# SLC30A6 (Zinc transporter 6) in Homo sapiens

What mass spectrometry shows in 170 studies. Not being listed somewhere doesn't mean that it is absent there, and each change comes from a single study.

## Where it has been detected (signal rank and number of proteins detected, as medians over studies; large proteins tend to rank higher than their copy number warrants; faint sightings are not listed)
D283 Med cells; no. 2300 of 9600 (1 study)
NCI-H292 cells; no. 1900 of 6000 (1 study)
jejunal enterocytes; no. 2400 of 6200 (1 study)
OV231 cells; no. 2600 of 7200 (1 study)
CD4+ T cells; no. 3000 of 7700 (1 study)
BE(2)-C cells; no. 3000 of 7400 (1 study)
Flp-In T-REx 293 cells; no. 3200 of 8300 (1 study)
Merkel cell carcinoma xenograft tumor (Homo sapiens with Mus musculus); no. 3700 of 11000 (1 study)
OV81.2 cells; no. 3300 of 7200 (1 study)
cultured cancer cells; no. 3700 of 8300 (1 study)
A549 cells (Homo sapiens with Influenza A virus); no. 2800 of 4600 (1 study)
hepatic stellate cells; no. 3300 of 6400 (1 study)
umbilical vein endothelial cells; no. 3300 of 6200 (2 studies, 3000 to 3600)
PEO1 cells; no. 3400 of 6300 (1 study)
differentiated neural progenitor cells; no. 3300 of 5900 (1 study)
soleus muscle; no. 3300 of 5800 (1 study)
SK-N-BE(2) cells; no. 3800 of 7600 (1 study)
OVCAR-3 cells; no. 4100 of 8700 (2 studies, 2500 to 5700)
K562 cells; no. 3700 of 6900 (4 studies, 2700 to 5100)
bile duct; no. 3000 of 4600 (1 study)
microglia; no. 3900 of 7200 (1 study)
hepatocytes; no. 3300 of 5200 (2 studies, 3000 to 3600)
MAST109 cells; no. 4300 of 8700 (1 study)
KCNR cells; no. 4400 of 8700 (1 study)
skin fibroblasts; no. 4000 of 7300 (2 studies, 2900 to 5200)
TT cells; no. 4300 of 8100 (1 study)
THP-1 macrophages; no. 3600 of 5500 (2 studies, 3400 to 3800)
liver sinusoidal endothelial cells; no. 4000 of 6800 (1 study)
PC-3 cells; no. 3900 of 6500 (2 studies, 1800 to 6000)
SUM159PT cells; no. 3900 of 6400 (1 study)
PSN1 cells; no. 4600 of 8900 (1 study)
iPSC-derived endothelial cells; no. 4000 of 6700 (1 study)
NCI-H660 cells; no. 4800 of 9500 (1 study)
SU.86.86 cells; no. 4400 of 7900 (1 study)
T-REx-293 cells; no. 4700 of 8900 (1 study)
MDA-MB-231 cells; no. 4800 of 9400 (3 studies, 3700 to 5300)
PANC-1 cells; no. 4600 of 8400 (3 studies, 3700 to 5700)
iPSC-derived astrocytes; no. 4200 of 6900 (2 studies, 4000 to 4400)
HFFF2 cells (Homo sapiens with Human betaherpesvirus 5); no. 4200 of 6800 (1 study)
KYSE-270 cells; no. 4600 of 8300 (1 study)
Mast97 cells; no. 4800 of 8700 (1 study)
HepG2 cells; no. 4600 of 8200 (5 studies, 2300 to 6600)
mesenchymal stem cells; no. 4200 of 6800 (1 study)
SKOV3-IP1 cells; no. 4100 of 6300 (1 study)
jejunal mucosa; no. 4200 of 6400 (1 study)
jejunal enteroids; no. 4300 of 6700 (1 study)
MV4-11 cells; no. 4800 of 8400 (2 studies, 3100 to 6600)
HFFF2 cells; no. 4300 of 6700 (1 study)
prostate cancer organoids; no. 4500 of 7100 (1 study)
cholangiocytes; no. 4600 of 7500 (1 study)
A549 cells; no. 4700 of 7900 (7 studies, 3000 to 6300)
HEK293 cells; no. 4600 of 7300 (10 studies, middle half 3900 to 4900)
H441 cells; no. 4700 of 7600 (1 study)
intestinal organoid monolayers (Homo sapiens with microbial community); no. 4300 of 6300 (1 study)
lung tumor; no. 4400 of 6600 (2 studies, 4100 to 4600)
HT-1080 cells; no. 5000 of 8500 (2 studies, 4100 to 5800)
AML cells; no. 4200 of 6000 (1 study)
Huh7 cells; no. 4600 of 7400 (5 studies, 2900 to 7200)
lentoid bodies; no. 5000 of 8700 (1 study)
patient-derived tumoroids; no. 4400 of 6600 (1 study)
MIA PaCa-2 cells; no. 4700 of 7700 (2 studies, 4600 to 4900)
LNCaP cells; no. 4400 of 6600 (3 studies, 1800 to 4700)
fibroblasts (Homo sapiens with Murine respirovirus); no. 4700 of 7300 (1 study)
fibroblasts; no. 4700 of 7300 (1 study)
A673 cells; no. 4400 of 6300 (1 study)
RCC4 cells; no. 4400 of 6300 (1 study)
H460 cells; no. 4500 of 6500 (1 study)
peripheral blood mononuclear cells; no. 4600 of 6600 (1 study)
SH-SY5Y cells; no. 5200 of 8600 (6 studies, 3800 to 6500)
HUVEC; no. 4800 of 7300 (2 studies, 4100 to 5400)
head and neck squamous cell carcinoma tumor; no. 5400 of 9200 (1 study)
glioma stem cells; no. 5200 of 8500 (2 studies, 4600 to 5700)
22Rv1 cells; no. 4800 of 7300 (1 study)
articular chondrocytes; no. 4800 of 7200 (1 study)
iPSC-derived cardiomyocytes; no. 5900 of 11000 (1 study)
MFM223 and MDA-MB-231 cells; no. 4700 of 6900 (1 study)
SW1463 cells; no. 5300 of 8600 (1 study)
N/TERT-1 keratinocytes; no. 4700 of 6900 (1 study)
lymphoma cell lines; no. 5500 of 9100 (1 study)
dermal fibroblasts; no. 5000 of 7500 (2 studies, 4100 to 5800)
HMC3 cells; no. 5200 of 8100 (2 studies, 4700 to 5600)
Calu-3 cells (Homo sapiens with Severe acute respiratory syndrome coronavirus 2); no. 4900 of 7400 (1 study)
A375 cells; no. 5200 of 8000 (3 studies, 3600 to 5500)
cardiac endothelial cells; no. 5300 of 8400 (1 study)
GAMG cells; no. 5000 of 7400 (1 study)
induced pluripotent stem cells; no. 5000 of 7300 (1 study)
Caco-2 cells (Homo sapiens with Severe acute respiratory syndrome coronavirus 2); no. 5000 of 7400 (1 study)
Calu-3 cells; no. 5100 of 7400 (2 studies, 5000 to 5200)
Caco-2 cells; no. 5100 of 7400 (1 study)
HEK293T cells; no. 5400 of 8300 (6 studies, 3000 to 6500)
prostate cancer cells; no. 5800 of 9600 (1 study)
MCF-7 cells; no. 5400 of 8100 (4 studies, 3700 to 6000)
embryonic stem cells; no. 5400 of 8100 (4 studies, 4700 to 6400)
COR-L24 cells; no. 5500 of 8500 (1 study)
ovarian tumor; no. 5700 of 8900 (1 study)
iPSC-derived dopaminergic neurons; no. 5600 of 8800 (1 study)
foreskin fibroblasts; no. 5600 of 8800 (1 study)
SK-MEL-28 cells; no. 6300 of 11000 (1 study)
liver endothelial cells; no. 5500 of 8400 (1 study)
leukemic stem/progenitor cells; no. 5400 of 7800 (1 study)
aortic endothelial cells; no. 5600 of 8600 (1 study)
lung endothelial cells; no. 5600 of 8500 (1 study)
colorectal tumor; no. 6100 of 10000 (1 study)
MCF10A cells; no. 5600 of 8400 (2 studies, 4700 to 6500)
NCI-H929 cells; no. 5700 of 8500 (1 study)
blood outgrowth endothelial cells; no. 5600 of 8300 (1 study)
brain endothelial cells; no. 5700 of 8500 (1 study)
embryoid bodies; no. 6000 of 8900 (1 study)
HCT116 cells; no. 6200 of 9600 (2 studies, 5100 to 7300)
1321N1 cells; no. 6600 of 11000 (1 study)
SNU-C5 cells (Homo sapiens with Escherichia coli); no. 6100 of 9100 (1 study)
kidney endothelial cells; no. 5900 of 8500 (1 study)

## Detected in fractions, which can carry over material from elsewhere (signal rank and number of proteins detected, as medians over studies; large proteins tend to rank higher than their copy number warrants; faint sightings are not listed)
A549 cells, early endosomes (Homo sapiens with Influenza A virus); no. 1600 of 7400 (1 study)
SK-N-BE(2)-C cells, plasma membrane; no. 1300 of 4900 (1 study)
neuroblastoma xenograft, plasma membrane; no. 1300 of 4500 (1 study)
NBL-S cells, plasma membrane; no. 1400 of 4800 (1 study)
metastatic melanoma tissue, extracellular vesicles; no. 1700 of 6000 (1 study)
glioblastoma cells, mitochondria-associated membranes; no. 2000 of 7500 (1 study)

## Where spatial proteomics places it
Golgi apparatus, including endosome and lysosome; HCC827 cells, MCF7 cells, NCI-H322 cells, U251 cells

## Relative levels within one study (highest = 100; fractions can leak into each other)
HCC1419 cells 100, T47D cells 74, MCF7 cells 69, MDA-MB-157 cells 68, down to SUM149PT cells 43
GIN28 cells 100, GIN8 cells 86, astrocytes 72

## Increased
adipogenic differentiation (14 days) vs undifferentiated — human bone marrow-derived mesenchymal stromal cells expanded in culture — quantified only in Adipocytes (n=5)
colon tumour vs non-tumour mucosa — extracellular vesicles isolated from the interstitium of human colon tissue — 1.8-fold (n=10)
cortical organoids (BrainPhys medium) vs undifferentiated iPSCs — 10-week cortical organoids differentiated from human induced pluripotent stem cells vs human induced pluripotent stem cells (UCLiOO017-A-1 line) — quantified only in BrainPhys organoid (n=3)
FBL knockdown vs scrambled control, 96 h — cultured human cells — 1.9-fold (n=3)
HA-tagged Orf9b expression vs mock, in TOM70 knockdown cells — human HEK293 cells grown on galactose medium — quantified only in KD Orf9b (n=4)
MARCHF6 knockout vs non-targeting control — human HEK293T cells — 1.3-fold (n=3)
50 µM mitragynine (24 h) vs DMSO vehicle — human HT-29 colorectal adenocarcinoma cells — 1.6-fold (n=5)
day 17 of differentiation vs day 0 — human induced pluripotent stem cells differentiated into keratinocytes in culture — 1.9-fold (n=5)
day 7 of differentiation vs day 0 iPSCs — human Ff-I01 iPSCs differentiated into hepatocyte-like cells in 2D culture — 1.9-fold (n=3)
day 9 of differentiation vs day 0 iPSCs — human Ff-I01 iPSCs differentiated into hepatocyte-like cells in 2D culture — 2.1-fold (n=3)
day 11 of differentiation vs day 0 iPSCs — human Ff-I01 iPSCs differentiated into hepatocyte-like cells in 2D culture — 2-fold (n=3)
day 13 of differentiation vs day 0 iPSCs — human Ff-I01 iPSCs differentiated into hepatocyte-like cells in 2D culture — 3.4-fold (n=3); this study has 2 more such comparisons
ATP6V1E1 knockdown vs non-targeting control — lysosomes isolated by Lyso-IP from human K562 CRISPRi cells (total lysosomal extract) — 1.7-fold (n=3)
compound T (48 h) vs DMSO — human LNCaP cells — 1.9-fold (n=3)
JWJ-01-306 (5 days) vs DMSO — human pancreatic ductal adenocarcinoma cells — 1.8-fold (n=3)
sotorasib plus JWJ-01-306 vs sotorasib alone (5 days) — human pancreatic ductal adenocarcinoma cells — 1.8-fold (n=3)
5 uM brequinar (7 days) vs DMSO — human PaTu-8902 pancreatic cancer cells — 1.4-fold (n=3)
hypoxia vs normoxia, both at pH 7.4 — human SW1222 colorectal cancer cells — 1.8-fold (n=3)
hypoxia vs normoxia, both at pH 6.4 — human SW1222 colorectal cancer cells — 1.7-fold (n=3)
SW620 vs SW480 cells — human SW620 colorectal adenocarcinoma cells vs human SW480 colorectal adenocarcinoma cells — 1.4-fold (n=3)
PMA-differentiated M0 macrophages vs undifferentiated THP-1 monocytes — PMA-differentiated human THP-1 macrophages vs human THP-1 cells — 3-fold (n=3)

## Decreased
14 days of differentiation (PBS) vs undifferentiated — human neural stem cells differentiated in culture for 14 days vs human neural stem cells in culture — 1.7-fold (n=3)
5 µM FRB44 vs untreated — patient-derived GNS166 glioma stem cells cultured as adherent neural stem cell cultures — 2.4-fold (n=4)
5 µM FRB56 vs untreated — patient-derived GNS166 glioma stem cells cultured as adherent neural stem cell cultures — 2.3-fold (n=4)
diclofenac plus interleukin-6 vs interleukin-6 alone — human HepG2 hepatoma cells — 1.5-fold (n=3)

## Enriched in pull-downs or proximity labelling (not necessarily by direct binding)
biotin labeling vs no biotin, both after bafilomycin A1 pretreatment — streptavidin pull-downs from human cells expressing miniTurbo-OPTN-GFP — 4.9-fold (n=4)
PLK1-3HA pull-down vs control pull-down — anti-HA pull-downs from human cultured cells arrested in mitosis with nocodazole and treated with BI-2536 — 11-fold (n=6)
HA lysosome IP vs FLAG control IP, both mepazine-treated — lysosome immunoprecipitates (LysoIP, HA-tagged) from patient-derived glioblastoma stem-like cells vs FLAG-tag control immunoprecipitates from patient-derived glioblastoma stem-like cells — quantified only in HA mepazine (n=4)
Kir2.1 wild-type BioID vs transmembrane control BioID — BirA*-FLAG bait BioID streptavidin pull-downs from human Flp-In T-REx 293 cells — 2.9-fold (n=3)
Kir2.1 Δ314-315 mutant BioID vs transmembrane control BioID — BirA*-FLAG bait BioID streptavidin pull-downs from human Flp-In T-REx 293 cells — 6.8-fold (n=3)
TurboID-TMEM192 vs cytosolic TurboID-NES, both after starvation and replenishment — streptavidin pull-downs of biotinylated proteins from human Flp-In T-REx 293 cells expressing TurboID fusions — quantified only in TMEM192 replenished (n=3)
TMEM192-3xHA vs TMEM192-2xFLAG IP, in parental cells — lysosome immunoprecipitations from human 293T cells expressing tagged TMEM192 — quantified only in PAR HA LysoIP (n=4)
TMEM192-3xHA vs TMEM192-2xFLAG IP, in TECPR2 mutant cells — lysosome immunoprecipitations from human 293T cells expressing tagged TMEM192 — quantified only in MUT HA LysoIP (n=4)
FAM134B BiCAP pull-down vs control vector pull-down — anti-GFP BiCAP pull-downs from human HEK293T cells co-expressing V1 and V2 constructs — quantified only in FAM134B (n=3)
FAM134B BiCAP pull-down vs control vector pull-down, both with Torin 1 — anti-GFP BiCAP pull-downs from human HEK293T cells co-expressing V1 and V2 constructs — quantified only in FAM134B Torin (n=3)
with hydroxylamine vs without hydroxylamine — acyl-biotin exchange pull-downs from human HEK293T cells — quantified only in with hydroxylamine (n=2)
TOMM22-FLAG pull-down vs empty vector pull-down — anti-FLAG pull-downs from mitochondria of human HEK293T cells — 2.7-fold (n=4)
mEGFP-SEC22B pull-down vs mEGFP alone pull-down — GFP-Trap pull-downs from lentivirally transduced human HUVECs — quantified only in SEC22B-GFP (n=3)
IFNAR1-TurboID vs Lyn11-GFP-TurboID, no IFN-α2 — streptavidin pull-downs of biotinylated proteins from human MRC-5/hTERT lung fibroblasts expressing TurboID fusions — quantified only in IFNAR1 0 min (n=2)
IFNAR1-TurboID vs Lyn11-GFP-TurboID, both with IFN-α2 for 20 min — streptavidin pull-downs of biotinylated proteins from human MRC-5/hTERT lung fibroblasts expressing TurboID fusions — quantified only in IFNAR1 20 min (n=3)
IFNAR1-TurboID vs Lyn11-GFP-TurboID, both with IFN-α2 for 60 min — streptavidin pull-downs of biotinylated proteins from human MRC-5/hTERT lung fibroblasts expressing TurboID fusions — quantified only in IFNAR1 60 min (n=3)
Rab27a-APEX2 pull-down vs NES-APEX2 pull-down — streptavidin pull-downs of biotinylated proteins from human umbilical vein endothelial cells (HUVEC) — 3.4-fold (n=3)
Rab3b-APEX2 pull-down vs NES-APEX2 pull-down — streptavidin pull-downs of biotinylated proteins from human umbilical vein endothelial cells (HUVEC) — 7.2-fold (n=3)

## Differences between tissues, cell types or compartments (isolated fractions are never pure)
late vs early endosomes, infected without amphotericin B — Homo sapiens A549 cells — 4.2-fold lower (n=3)
membrane/organelle fraction vs cytosol, resting cells — Homo sapiens CD4+ T cells — 2.3-fold higher (n=3)
nuclear vs cytoplasmic fraction, mock-infected — Homo sapiens foreskin fibroblasts — 5-fold higher (n=3)
nuclear fraction vs cytoplasmic fraction — Homo sapiens HEK293F cells — quantified only in nucleus input (n=4)

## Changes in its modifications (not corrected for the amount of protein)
S382 phosphorylation (Q6NXT4): 30 min anti-IgM stimulation vs unstimulated, both with DMSO solvent — human BL-2 Burkitt lymphoma cells — 2.1-fold higher (n=2)
S382 phosphorylation (Q6NXT4): CRP-XL (10 µg/ml, 5 min) vs resting — washed blood platelets from healthy adult volunteers — 1.4-fold higher (n=5)
S382 phosphorylation (Q6NXT4): 10% serum (10 min) vs untreated — human cardiac myocytes (HCM) in culture — 19-fold higher (n=4)
S382 phosphorylation (Q6NXT4): FGF4 (1 h) vs untreated — human MCF-7 breast cancer cells — 3-fold higher (n=3)
S382 phosphorylation (Q6NXT4): vvDD-IL2 vaccinia virus infection vs mock — human PANC-1 pancreatic carcinoma cells — 2-fold higher (n=4)
S382 phosphorylation (Q6NXT4): SCF (8 min) vs untreated — human skin-derived mast cells cultured from skin — 6.3-fold higher (n=3)
S382 phosphorylation (Q6NXT4): SCF (30 min) vs untreated — human skin-derived mast cells cultured from skin — 6.5-fold higher (n=3)
S382 phosphorylation (Q6NXT4): SCF (8 min) vs untreated — human skin-derived mast cells cultured from foreskin tissue — 6.3-fold higher (n=3)
S382 phosphorylation (Q6NXT4): SCF (30 min) vs untreated — human skin-derived mast cells cultured from foreskin tissue — 6.5-fold higher (n=3)
S382 phosphorylation (Q6NXT4): trametinib (1 µM, 2 h) vs DMSO — human WM239a melanoma cells stably expressing BRAF V600E — 4.2-fold lower (n=4)
T391 phosphorylation (Q6NXT4): 10% serum (10 min) vs untreated — human DLD-1 cells — 11-fold lower (n=4)